**Homo sapiens NECTIN2 (Nectin-2) (entries 1 to 238 of 715)**

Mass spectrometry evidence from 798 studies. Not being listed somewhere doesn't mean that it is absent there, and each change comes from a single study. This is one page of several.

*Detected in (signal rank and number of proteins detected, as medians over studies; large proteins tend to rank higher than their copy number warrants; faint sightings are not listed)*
* urine [#230 of 990 (12 studies, middle half 150 to 320)]
* amniotic fluid cells [#360 of 1800 (3 studies, 340 to 1800)]
* VL-17A cells [#790 of 6100 (1 study)]
* induced hepatocytes [#870 of 5900 (1 study)]
* anterior lens capsule [#870 of 5500 (1 study)]
* LPS141 cells [#1100 of 6600 (1 study)]
* SU.86.86 cells [#1200 of 7900 (1 study)]
* bile duct [#980 of 4600 (1 study)]
* astrocytes (Homo sapiens with Human immunodeficiency virus 1 with Severe acute respiratory syndrome coronavirus 2) [#1100 of 5600 (1 study)]
* BeWo b30 cells [#920 of 4000 (1 study)]
* proximal tubular epithelial cells [#1200 of 6400 (1 study)]
* astrocytes (Homo sapiens with Severe acute respiratory syndrome coronavirus 2) [#1200 of 5600 (1 study)]
* cholangiocytes [#1400 of 7500 (1 study)]
* endothelial colony forming cells [#1500 of 8300 (1 study)]
* 1411H cells [#770 of 2100 (1 study)]
* iPSC-derived cardioids [#1200 of 4600 (1 study)]
* COR-L24 cells [#1700 of 8500 (1 study)]
* pericytes (Homo sapiens with Severe acute respiratory syndrome coronavirus 2) [#1500 of 6500 (1 study)]
* embryo [#640 of 1200 (1 study)]
* HEL cells [#1400 of 5500 (1 study)]
* choroid plexus organoids [#1500 of 6300 (1 study)]
* blood outgrowth endothelial cells [#1700 of 8300 (1 study)]
* tumor [#1500 of 6200 (1 study)]
* cardiac endothelial cells [#1800 of 8400 (1 study)]
* mesangial cells [#1600 of 6800 (1 study)]
* pericytes (Homo sapiens with Human immunodeficiency virus 1 with Severe acute respiratory syndrome coronavirus 2) [#1600 of 6500 (1 study)]
* liver endothelial cells [#1800 of 8400 (1 study)]
* Huh7 cells (Homo sapiens with SARS coronavirus) [#1600 of 6500 (1 study)]
* neural stem cells [#1800 of 8400 (2 studies, 1300 to 2300)]
* PEO1 cells [#1600 of 6300 (1 study)]
* maternal-fetal contact region [#700 of 1200 (1 study)]
* iPSC-derived endothelial cells [#1600 of 6700 (1 study)]
* pancreatic islets [#1500 of 5800 (2 studies, 1100 to 2000)]
* Huh7 cells [#1700 of 7200 (11 studies, middle half 1400 to 2100)]
* iPSC-derived astrocytes (Homo sapiens with JC polyomavirus) [#1800 of 7600 (1 study)]
* lung endothelial cells [#1900 of 8500 (1 study)]
* mature monocyte-derived dendritic cells [#1300 of 3800 (1 study)]
* kidney endothelial cells [#1900 of 8500 (1 study)]
* brain microvascular endothelial cells [#1500 of 4900 (5 studies, 1100 to 1800)]
* placenta barrier model [#1800 of 7000 (1 study)]
* brain endothelial cells [#2000 of 8500 (1 study)]
* QBI-293 cells [#1800 of 7000 (1 study)]
* KYSE-270 cells [#2000 of 8300 (1 study)]
* NCI-H1568 cells [#1900 of 7200 (1 study)]
* stem cell-derived islets [#1500 of 4700 (1 study)]
* astrocytes [#1400 of 4000 (3 studies, 1300 to 1800)]
* pancreas [#1800 of 6200 (3 studies, 1300 to 4300)]
* HUVEC [#1800 of 6500 (5 studies, 540 to 2000)]
* DKFZ-BT40 cells [#1700 of 5600 (1 study)]
* trophoblast stem cells [#1700 of 5200 (2 studies, 1600 to 1700)]
* breast tumor [#1600 of 4700 (4 studies, 1100 to 3200)]
* intestinal organoid monolayers (Homo sapiens with microbial community) [#1900 of 6300 (1 study)]
* pericytes [#1900 of 6500 (1 study)]
* U251 cells [#1700 of 5400 (3 studies, 1600 to 2500)]
* liver sinusoidal endothelial cells [#1900 of 6800 (1 study)]
* induced neurons [#1900 of 6400 (5 studies, 1300 to 4200)]
* umbilical vein endothelial cells [#1800 of 5900 (3 studies, 1700 to 2400)]
* C3A cells [#1400 of 3400 (1 study)]
* granulosa cells [#1500 of 4000 (4 studies, 1400 to 1800)]
* HFF-1 cells [#2000 of 7200 (2 studies, 1600 to 2400)]
* Huh-7 Lunet cells [#1300 of 2700 (1 study)]
* DKFZ-BT66 cells [#1800 of 5700 (1 study)]
* ARPE-19 cells [#2000 of 6600 (2 studies, 1800 to 2100)]
* iPSC-derived macrophages [#1800 of 5300 (3 studies, 1500 to 2200)]
* pancreatic neuroendocrine neoplasm [#2100 of 7000 (1 study)]
* mesenchymal stem cells [#1900 of 6300 (3 studies, 1700 to 3200)]
* glomerulus [#1100 of 1900 (1 study)]
* WI-38 cells [#1200 of 2500 (1 study)]
* hTERT-BJ-5ta fibroblasts [#1200 of 2300 (1 study)]
* A549 cells (Homo sapiens with Influenza B virus) [#1800 of 5300 (1 study)]
* PNT1A cells [#1800 of 5300 (1 study)]
* HMC3 cells [#2200 of 8100 (2 studies, 1200 to 3300)]
* iPSC-derived podocytes [#1500 of 3400 (1 study)]
* UT-7 cells [#1900 of 5900 (1 study)]
* colon goblet cells [#2100 of 6800 (1 study)]
* luminal progenitor cells [#1900 of 5800 (1 study)]
* TT cells [#2300 of 8100 (1 study)]
* iPS cells [#2200 of 7100 (2 studies, 2000 to 2300)]
* induced pluripotent stem cells [#2200 of 7500 (16 studies, middle half 1600 to 3100)]
* iPSC-derived cardiomyocyte differentiation culture [#1700 of 4400 (1 study)]
* neuroepithelial stem cells [#1500 of 3200 (1 study)]
* OV231 cells [#2200 of 7200 (1 study)]
* CHME3 cells [#1600 of 3800 (1 study)]
* DLD-1 cells [#2400 of 8900 (3 studies, 2300 to 2800)]
* Hs 578T cells [#2000 of 5800 (1 study)]
* monocyte-derived mature dendritic cells (Homo sapiens with Human alphaherpesvirus 2) [#1600 of 3900 (1 study)]
* trophectoderm stem cells [#1400 of 3000 (1 study)]
* mature monocyte-derived dendritic cells (Homo sapiens with human herpesvirus 1) [#1600 of 3800 (1 study)]
* skin fibroblasts [#1700 of 4300 (4 studies, 910 to 2500)]
* hepatocyte-like cells [#1500 of 3300 (1 study)]
* metastatic pancreatic ductal adenocarcinoma tumor [#2200 of 7000 (1 study)]
* A673 cells [#2000 of 5900 (2 studies, 1900 to 2100)]
* bone marrow stromal stem cells [#1600 of 3700 (1 study)]
* CHP-212 cells [#1100 of 1900 (1 study)]
* iPSC-derived cardiomyocytes [#2100 of 6400 (4 studies, 1400 to 4100)]
* iPSC-derived midbrain dopaminergic neurons [#2200 of 6800 (2 studies, 1800 to 2500)]
* mature monocyte-derived dendritic cells (Homo sapiens with human herpesvirus 2) [#1600 of 3800 (1 study)]
* HMEC-1 cells [#1500 of 3300 (1 study)]
* A549 cells (Homo sapiens with Severe acute respiratory syndrome coronavirus 2) [#2000 of 5500 (2 studies, 1500 to 2500)]
* aortic endothelial cells [#2100 of 6100 (2 studies, 2000 to 2300)]
* OVCAR-8 cells [#2200 of 6300 (2 studies, 1900 to 2400)]
* OVCAR-3 cells [#2500 of 8700 (2 studies, 2300 to 2800)]
* Huh7 cells (Homo sapiens with Poliovirus) [#1200 of 1800 (1 study)]
* HEK293A cells [#1800 of 4400 (1 study)]
* monocyte-derived mature dendritic cells [#1700 of 3900 (1 study)]
* KURAMOCHI cells [#2000 of 5100 (1 study)]
* kidney organoids [#1700 of 3800 (2 studies, 1400 to 2000)]
* trophectoderm-like cells [#2600 of 8600 (1 study)]
* U2OS cells [#2100 of 5900 (16 studies, middle half 1600 to 2400)]
* lentoid bodies [#2600 of 8700 (1 study)]
* monocyte-derived macrophages [#2100 of 5700 (7 studies, 1200 to 3800)]
* KG-1a cells [#2100 of 6000 (1 study)]
* hepatic stellate cells [#2200 of 6400 (1 study)]
* hESC-derived organoids [#2400 of 7200 (1 study)]
* HepG2 cells [#2300 of 6700 (17 studies, middle half 2100 to 2700)]
* fibroblasts [#2400 of 7000 (4 studies, 1300 to 4700)]
* Huh7 cells (Homo sapiens with MERS coronavirus) [#2300 of 6900 (1 study)]
* dermal fibroblasts [#2100 of 5300 (8 studies, middle half 2000 to 2600)]
* patient-derived tumoroids [#2300 of 6600 (1 study)]
* iPSC-derived dopaminergic neurons [#2700 of 8800 (1 study)]
* meninges [#1600 of 3100 (1 study)]
* olfactory neuroepithelial cells [#1600 of 2900 (1 study)]
* skeletal muscle fibers [#1600 of 3200 (1 study)]
* exocrine pancreas [#2200 of 5800 (2 studies, 2000 to 2400)]
* monocyte-derived mature dendritic cells (Homo sapiens with Human alphaherpesvirus 1) [#1800 of 3900 (1 study)]
* MRC-5 cells [#2300 of 5900 (1 study)]
* A431 cells [#2600 of 8000 (2 studies, 1600 to 3600)]
* MCF7-TR cells [#1600 of 3100 (1 study)]
* Huh7 cells (Homo sapiens with Severe acute respiratory syndrome coronavirus 2) [#2200 of 5900 (2 studies, 2200 to 2300)]
* iPSC-derived astrocytes [#2400 of 6800 (4 studies, 1400 to 2700)]
* embryonic stem cells [#2500 of 7100 (6 studies, 1100 to 3400)]
* pancreatic duct-like organoids [#1900 of 4200 (1 study)]
* hepatic progenitor cells [#1700 of 3400 (1 study)]
* iPSC-derived neural cells [#2700 of 8300 (1 study)]
* H1299 cells [#2500 of 7300 (3 studies, 2100 to 3200)]
* A1847 cells [#2000 of 4400 (1 study)]
* bone marrow mesenchymal stromal cells [#2100 of 4800 (2 studies, 1400 to 2700)]
* occipital artery [#1900 of 4200 (1 study)]
* jejunal enteroids [#2400 of 6700 (1 study)]
* HFF-1 cells (Homo sapiens with Human betaherpesvirus 5) [#2100 of 5100 (1 study)]
* iPSC-derived retinal pigment epithelium [#2600 of 7600 (1 study)]
* HFE145 cells [#1500 of 2400 (1 study)]
* intrahepatic cholangiocarcinoma cell lines [#1500 of 2700 (1 study)]
* HPAC cells [#2400 of 6100 (1 study)]
* MDA-MB-231 cells [#2100 of 4800 (26 studies, middle half 1700 to 2400)]
* thoracic aorta [#2500 of 6800 (1 study)]
* kidney tubules [#2100 of 5000 (1 study)]
* temporal artery [#2000 of 4200 (1 study)]
* HFFF-TERT fibroblasts (Homo sapiens with Human betaherpesvirus 5) [#2400 of 6200 (1 study)]
* MDA-MB-468 cells [#2900 of 8800 (2 studies, 2600 to 3100)]
* HCT-15 cells [#2400 of 5900 (2 studies, 1500 to 3200)]
* lung [#2300 of 5800 (5 studies, 1300 to 3500)]
* brainstem organoids [#1700 of 3000 (1 study)]
* HCCLM3 cells [#2400 of 5800 (1 study)]
* stem cell-derived cardiomyocyte aggregates [#1900 of 4000 (1 study)]
* LX-2 cells [#2700 of 7300 (2 studies, 2600 to 2700)]
* Calu-3 cells [#2700 of 7400 (2 studies, 2300 to 3100)]
* ERα-CALUX cells [#2100 of 4700 (1 study)]
* testis [#1900 of 3900 (2 studies, 720 to 3200)]
* AC16 cells [#2500 of 6500 (2 studies, 1700 to 3300)]
* bone marrow mesenchymal stem cells [#2300 of 5500 (2 studies, 990 to 3700)]
* ovarian carcinoma [#2100 of 4400 (1 study)]
* pancreatic stellate cells [#2000 of 4200 (1 study)]
* A549 cells [#2500 of 6500 (23 studies, middle half 2200 to 3000)]
* iPSC-derived neurons [#2600 of 6900 (5 studies, 1700 to 4600)]
* HT-29 cells [#2900 of 8300 (4 studies, 1700 to 3300)]
* ovarian tumor [#2700 of 7300 (3 studies, 2400 to 3700)]
* meningioma [#1500 of 2100 (1 study)]
* ReN-derived astrocytes [#1500 of 2300 (1 study)]
* pancreatic cancer cells [#2400 of 5900 (2 studies, 1600 to 3300)]
* jejunal mucosa [#2500 of 6400 (1 study)]
* CHLA-266 cells [#1700 of 2700 (1 study)]
* iPSC-derived cardiac cells [#2600 of 6800 (1 study)]
* HFFF2 cells [#2600 of 6700 (1 study)]
* kidney tubular epithelial cells [#3100 of 9200 (1 study)]
* A549-ACE2 cells [#2500 of 6000 (2 studies, 2300 to 2700)]
* MOLM-13 cells [#2800 of 7600 (2 studies, 2400 to 3200)]
* THP-1 cells (Homo sapiens with Mycobacterium marinum) [#1800 of 3100 (1 study)]
* cultured cancer cells [#3000 of 8300 (1 study)]
* cardiac fibroblasts [#2000 of 3900 (1 study)]
* enteroids [#2600 of 6300 (1 study)]
* 3D bone model [#1900 of 3300 (1 study)]
* head and neck squamous cell carcinoma tumor [#3100 of 9200 (1 study)]
* cortical organoids [#2300 of 4900 (3 studies, 1700 to 2300)]
* neural progenitor cells [#2800 of 7500 (2 studies, 1700 to 4000)]
* MRC-5 cells (Homo sapiens with Simian adenovirus Y25 with Severe acute respiratory syndrome coronavirus 2) [#2500 of 5900 (1 study)]
* embryoid bodies [#2800 of 7200 (1 study)]
* AGS cells [#2400 of 5300 (3 studies, 2100 to 3000)]
* MCF-7 cells [#2600 of 6400 (20 studies, middle half 2200 to 2900)]
* prostate cancer cells [#3000 of 8400 (2 studies, 2300 to 3800)]
* coronary artery endothelial cells [#2300 of 4800 (2 studies, 1900 to 2700)]
* LS180 cells [#3500 of 11000 (1 study)]
* ovarian clear cell carcinoma cells [#2600 of 6100 (1 study)]
* left ventricle myocardium [#1800 of 2800 (1 study)]
* NUGC-4 cells [#1600 of 2300 (1 study)]
* hepatocytes [#2200 of 4300 (6 studies, 920 to 2800)]
* SW480 cells [#2900 of 7400 (6 studies, 930 to 4000)]
* lung microvascular endothelial cells [#2300 of 4600 (1 study)]
* THP-1 cells [#2600 of 6100 (9 studies, middle half 2300 to 3400)]
* esophagus [#2600 of 5900 (2 studies, 1600 to 3600)]
* colon organoids [#2900 of 7500 (1 study)]
* HSMM-C3 cells [#2200 of 4100 (1 study)]
* A549-ACE2 cells (Homo sapiens with Severe acute respiratory syndrome coronavirus 2) [#2600 of 6000 (2 studies, 2400 to 2800)]
* bronchoalveolar lavage fluid [#1900 of 3200 (2 studies, 1200 to 2600)]
* heart [#2200 of 4200 (1 study)]
* jejunal enterocytes [#2700 of 6200 (1 study)]
* midbrain organoids [#2700 of 6300 (1 study)]
* EGI-1 cells [#2600 of 5800 (1 study)]
* kidney [#2300 of 4500 (3 studies, 2200 to 2400)]
* glioblastoma primary cells [#1900 of 3200 (1 study)]
* prostate tumor orthograft (Homo sapiens with Mus musculus) [#1800 of 2700 (1 study)]
* HT-1080 cells [#2800 of 6600 (4 studies, 1800 to 3200)]
* dermal lymphatic endothelial cells [#2300 of 4600 (1 study)]
* iPSC-derived midbrain progenitor cells [#2800 of 6700 (1 study)]
* D283 Med cells [#3300 of 9600 (1 study)]
* RD cells [#3000 of 7700 (2 studies, 2500 to 3500)]
* urothelial tumor cells [#2100 of 3700 (1 study)]
* U-87 MG cells [#3100 of 7900 (2 studies, 2500 to 3600)]
* breast [#2800 of 6600 (2 studies, 2300 to 3300)]
* HCT116 cells [#2800 of 6500 (18 studies, middle half 2100 to 3400)]
* placental villi (Homo sapiens with Zika virus) [#2000 of 3200 (1 study)]
* low-grade serous ovarian carcinoma cell lines [#2600 of 5500 (1 study)]
* DU145 cells [#2800 of 6200 (2 studies, 2400 to 3100)]
* cancer-associated fibroblasts [#2900 of 6700 (2 studies, 2400 to 3400)]
* prostate cancer organoids [#3000 of 7100 (1 study)]
* placental villi [#2000 of 3200 (1 study)]
* A549-ACE2 cells (Homo sapiens with Severe acute respiratory syndrome-related coronavirus) [#2700 of 5700 (1 study)]
* KGN cells [#2200 of 4100 (3 studies, 1900 to 2500)]
* HEK293T cells [#2900 of 6700 (22 studies, middle half 2500 to 3800)]
* HAP1 cells [#3000 of 7100 (10 studies, middle half 2300 to 3500)]
* cerebral organoids [#2800 of 6500 (6 studies, 1900 to 4000)]
* HepAD38 cells [#2300 of 4400 (1 study)]
* NCI-H292 cells [#2700 of 6000 (1 study)]
* cerebral cortex [#2800 of 6100 (2 studies, 2700 to 2800)]
* Ishikawa cells [#2900 of 6800 (1 study)]
* PC-3 cells [#2900 of 6900 (7 studies, 1500 to 4200)]
* blood platelets [#2300 of 4100 (1 study)]
* myotubes [#2500 of 4800 (1 study)]